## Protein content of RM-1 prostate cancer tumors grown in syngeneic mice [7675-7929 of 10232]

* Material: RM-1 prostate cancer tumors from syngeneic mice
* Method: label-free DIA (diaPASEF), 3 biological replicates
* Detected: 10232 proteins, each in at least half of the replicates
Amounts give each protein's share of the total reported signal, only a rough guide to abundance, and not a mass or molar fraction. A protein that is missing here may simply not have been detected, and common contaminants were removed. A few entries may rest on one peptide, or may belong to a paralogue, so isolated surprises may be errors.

| gene name | abundance (ppm) | seen in |
| --- | --- | --- |
| Abl2 | 3.7 | 3/3 |
| Il15ra | 3.7 | 3/3 |
| Lsm1 | 3.7 | 3/3 |
| Tmem143 | 3.7 | 3/3 |
| Cox7a1 | 3.7 | 3/3 |
| Rb1 | 3.7 | 3/3 |
| Pnpla2 | 3.7 | 3/3 |
| Paxip1 | 3.7 | 3/3 |
| Lck | 3.7 | 3/3 |
| Paqr7 | 3.7 | 3/3 |
| Sh3pxd2a | 3.7 | 3/3 |
| Tmcc1 | 3.7 | 3/3 |
| Vasn | 3.7 | 3/3 |
| Ccl8 | 3.7 | 3/3 |
| Dnmbp | 3.7 | 3/3 |
| Mindy2 | 3.7 | 3/3 |
| Tppp3 | 3.7 | 3/3 |
| Kdm6a | 3.7 | 3/3 |
| Gpihbp1 | 3.7 | 3/3 |
| Magi1 | 3.7 | 3/3 |
| Il6st | 3.7 | 3/3 |
| Rxrg | 3.7 | 3/3 |
| Ido1 | 3.7 | 3/3 |
| Klhdc8a | 3.6 | 3/3 |
| C2cd2l | 3.6 | 3/3 |
| Birc2 | 3.6 | 3/3 |
| Mvk | 3.6 | 3/3 |
| Prorp | 3.6 | 3/3 |
| Ephx2 | 3.6 | 3/3 |
| Cdk10 | 3.6 | 3/3 |
| Lrrc15 | 3.6 | 3/3 |
| Rab3ip | 3.6 | 3/3 |
| Pfkfb2 | 3.6 | 3/3 |
| Pik3cd | 3.6 | 3/3 |
| Pla2g6 | 3.6 | 3/3 |
| Sh2b2 | 3.6 | 3/3 |
| Papolg | 3.6 | 3/3 |
| Matcap1 | 3.6 | 3/3 |
| Crip2 | 3.6 | 3/3 |
| Sh3bp5l | 3.6 | 3/3 |
| A4galt | 3.6 | 3/3 |
| Vegfa | 3.6 | 3/3 |
| Bok | 3.6 | 3/3 |
| Mtfp1 | 3.6 | 3/3 |
| Zc3hav1l | 3.6 | 3/3 |
| Wrn | 3.6 | 3/3 |
| L3mbtl2 | 3.6 | 3/3 |
| Nsd1 | 3.6 | 3/3 |
| Cd5 | 3.6 | 3/3 |
| Cep85l | 3.6 | 3/3 |
| Tgif1 | 3.6 | 3/3 |
| Lats1 | 3.6 | 3/3 |
| Espl1 | 3.6 | 3/3 |
| Ttc7a | 3.6 | 3/3 |
| Slc8a1 | 3.6 | 3/3 |
| Dennd3 | 3.6 | 3/3 |
| Ccdc88b | 3.6 | 3/3 |
| Dhdh | 3.6 | 3/3 |
| Tnfrsf4 | 3.6 | 3/3 |
| Cep170b | 3.6 | 3/3 |
| Arid5a | 3.6 | 3/3 |
| Edil3 | 3.6 | 3/3 |
| Dclk1 | 3.6 | 3/3 |
| Flywch1 | 3.6 | 3/3 |
| Ndufaf6 | 3.6 | 3/3 |
| Dock4 | 3.6 | 3/3 |
| Scrn1 | 3.6 | 3/3 |
| Popdc1 | 3.6 | 3/3 |
| Hjurp | 3.6 | 3/3 |
| Ccr2 | 3.6 | 3/3 |
| Mmp8 | 3.6 | 3/3 |
| Smug1 | 3.6 | 3/3 |
| Cep89 | 3.6 | 3/3 |
| Nfatc2 | 3.6 | 3/3 |
| Rad51c | 3.6 | 3/3 |
| Q8K039 | 3.5 | 2/3 |
| Rhag | 3.5 | 3/3 |
| Adra2a | 3.5 | 3/3 |
| Slc35b4 | 3.5 | 3/3 |
| Plpp5 | 3.5 | 3/3 |
| Paip2 | 3.5 | 3/3 |
| Mup1 | 3.5 | 3/3 |
| Fos | 3.5 | 3/3 |
| Rnasel | 3.5 | 3/3 |
| Dnajc30 | 3.5 | 3/3 |
| Tm2d2 | 3.5 | 3/3 |
| Nefl | 3.5 | 3/3 |
| Arhgap31 | 3.5 | 3/3 |
| Acp3 | 3.5 | 3/3 |
| Fmc1 | 3.5 | 3/3 |
| Matk | 3.5 | 3/3 |
| Hhat | 3.5 | 3/3 |
| Calhm2 | 3.5 | 3/3 |
| Col7a1 | 3.5 | 3/3 |
| Ddx3y | 3.5 | 3/3 |
| Gtpbp10 | 3.5 | 3/3 |
| Mospd1 | 3.5 | 3/3 |
| Klc3 | 3.5 | 3/3 |
| Ubn2 | 3.5 | 3/3 |
| Thap4 | 3.5 | 3/3 |
| Proc | 3.5 | 3/3 |
| Zkscan1 | 3.5 | 3/3 |
| Itm2a | 3.5 | 3/3 |
| Wipf2 | 3.5 | 3/3 |
| Lmtk2 | 3.5 | 3/3 |
| Agtpbp1 | 3.5 | 3/3 |
| Nphp1 | 3.5 | 2/3 |
| Txlng | 3.5 | 3/3 |
| Phka1 | 3.5 | 3/3 |
| Cep20 | 3.5 | 3/3 |
| Haghl | 3.5 | 3/3 |
| Slc9a8 | 3.5 | 3/3 |
| Pot1 | 3.5 | 3/3 |
| Rnasek | 3.5 | 3/3 |
| Angpt2 | 3.5 | 3/3 |
| Adipor1 | 3.5 | 3/3 |
| Gas2l1 | 3.5 | 3/3 |
| Trim35 | 3.5 | 3/3 |
| Znf467 | 3.5 | 3/3 |
| Tubgcp5 | 3.5 | 3/3 |
| Trak1 | 3.5 | 3/3 |
| Ccnq | 3.5 | 3/3 |
| Lrp6 | 3.5 | 3/3 |
| Vmac | 3.5 | 3/3 |
| Slc35d2 | 3.5 | 3/3 |
| Eif5a2 | 3.5 | 3/3 |
| Clec5a | 3.5 | 3/3 |
| Tbkbp1 | 3.5 | 3/3 |
| Mysm1 | 3.5 | 3/3 |
| Arl10 | 3.5 | 3/3 |
| Plcd3 | 3.5 | 3/3 |
| Fig4 | 3.4 | 3/3 |
| P01843 | 3.4 | 3/3 |
| Gtpbp6 | 3.4 | 3/3 |
| Rps6ka5 | 3.4 | 3/3 |
| Cdk14 | 3.4 | 3/3 |
| Jade3 | 3.4 | 3/3 |
| Nlrp6 | 3.4 | 3/3 |
| Prag1 | 3.4 | 3/3 |
| Hid1 | 3.4 | 3/3 |
| Ntaq1 | 3.4 | 3/3 |
| Clec4a | 3.4 | 3/3 |
| Tfb2m | 3.4 | 3/3 |
| Prss22 | 3.4 | 3/3 |
| Cyp2s1 | 3.4 | 3/3 |
| Klf3 | 3.4 | 3/3 |
| Rnf34 | 3.4 | 3/3 |
| Tcp11l1 | 3.4 | 3/3 |
| Lin37 | 3.4 | 3/3 |
| Dop1b | 3.4 | 3/3 |
| Hpdl | 3.4 | 3/3 |
| Xpr1 | 3.4 | 3/3 |
| Ggact | 3.4 | 3/3 |
| Zhx2 | 3.4 | 3/3 |
| Sla2 | 3.4 | 3/3 |
| Hps3 | 3.4 | 3/3 |
| Evi5 | 3.4 | 3/3 |
| Q9CR55 | 3.4 | 3/3 |
| Casz1 | 3.4 | 2/3 |
| Scmh1 | 3.4 | 3/3 |
| Gfod2 | 3.4 | 3/3 |
| Minar1 | 3.4 | 3/3 |
| Bloc1s2 | 3.4 | 3/3 |
| Sort1 | 3.4 | 3/3 |
| Rab3a | 3.4 | 3/3 |
| Hoxa10 | 3.4 | 3/3 |
| Ankrd27 | 3.4 | 3/3 |
| Ss18 | 3.4 | 3/3 |
| Bap1 | 3.4 | 3/3 |
| Phf20l1 | 3.4 | 3/3 |
| Xylb | 3.4 | 3/3 |
| Gprc5c | 3.3 | 3/3 |
| Sp4 | 3.3 | 3/3 |
| Vav2 | 3.3 | 3/3 |
| Slc25a32 | 3.3 | 3/3 |
| Ltc4s | 3.3 | 3/3 |
| Thumpd2 | 3.3 | 3/3 |
| Tcf20 | 3.3 | 3/3 |
| Sorl1 | 3.3 | 3/3 |
| Atad5 | 3.3 | 3/3 |
| Asxl2 | 3.3 | 3/3 |
| Arv1 | 3.3 | 3/3 |
| Il4r | 3.3 | 3/3 |
| Als2 | 3.3 | 3/3 |
| Abat | 3.3 | 3/3 |
| Tmem175 | 3.3 | 3/3 |
| Gtf2ird1 | 3.3 | 3/3 |
| Airim | 3.3 | 3/3 |
| Ap3m2 | 3.3 | 3/3 |
| Gon4l | 3.3 | 3/3 |
| Xpnpep2 | 3.3 | 3/3 |
| Ttc14 | 3.3 | 3/3 |
| Strbp | 3.3 | 3/3 |
| Gmcl1 | 3.3 | 3/3 |
| Klra2 | 3.3 | 3/3 |
| Il33 | 3.3 | 3/3 |
| Sgk3 | 3.3 | 3/3 |
| Atrip | 3.3 | 3/3 |
| Selenop | 3.3 | 3/3 |
| Aldh1a1 | 3.3 | 3/3 |
| Speg | 3.3 | 3/3 |
| Rell1 | 3.3 | 3/3 |
| P01660 | 3.3 | 3/3 |
| Cygb | 3.3 | 3/3 |
| Sphk1 | 3.3 | 3/3 |
| Zscan2 | 3.3 | 3/3 |
| Dynlt1 | 3.3 | 3/3 |
| Polr1h | 3.3 | 3/3 |
| Plxdc2 | 3.3 | 3/3 |
| Cmtm4 | 3.3 | 3/3 |
| P01675 | 3.3 | 3/3 |
| Nlrp3 | 3.3 | 3/3 |
| Serpinb5 | 3.3 | 3/3 |
| Paip2b | 3.3 | 3/3 |
| Tle4 | 3.3 | 3/3 |
| Pigm | 3.3 | 3/3 |
| Adamtsl4 | 3.3 | 3/3 |
| Alkbh1 | 3.3 | 3/3 |
| Slc25a37 | 3.3 | 3/3 |
| Fes | 3.3 | 3/3 |
| Atp6v0d2 | 3.3 | 3/3 |
| Slc16a10 | 3.3 | 3/3 |
| Mcoln1 | 3.3 | 3/3 |
| Cluap1 | 3.3 | 3/3 |
| Lcat | 3.3 | 3/3 |
| Zmat5 | 3.2 | 3/3 |
| Thbd | 3.2 | 3/3 |
| Csf2ra | 3.2 | 3/3 |
| Ripor2 | 3.2 | 3/3 |
| Dnlz | 3.2 | 3/3 |
| Sh3bp4 | 3.2 | 3/3 |
| Palmd | 3.2 | 3/3 |
| Mcpt4 | 3.2 | 3/3 |
| Orai1 | 3.2 | 3/3 |
| Cmbl | 3.2 | 3/3 |
| Ip6k1 | 3.2 | 3/3 |
| Rab11a | 3.2 | 3/3 |
| Hhatl | 3.2 | 3/3 |
| Elavl4 | 3.2 | 3/3 |
| Ggh | 3.2 | 3/3 |
| Bbs9 | 3.2 | 3/3 |
| Cenpp | 3.2 | 3/3 |
| Galm | 3.2 | 3/3 |
| Chst2 | 3.2 | 3/3 |
| Cdca3 | 3.2 | 3/3 |
| Aoah | 3.2 | 3/3 |
| Jade2 | 3.2 | 3/3 |
| Hook2 | 3.2 | 3/3 |
| Ift56 | 3.2 | 3/3 |
| Crlf1 | 3.2 | 3/3 |
| Zfp2 | 3.2 | 3/3 |
| Zfp62 | 3.2 | 3/3 |
| Ilrun | 3.2 | 3/3 |
| Cgas | 3.2 | 3/3 |
| Ttc8 | 3.2 | 3/3 |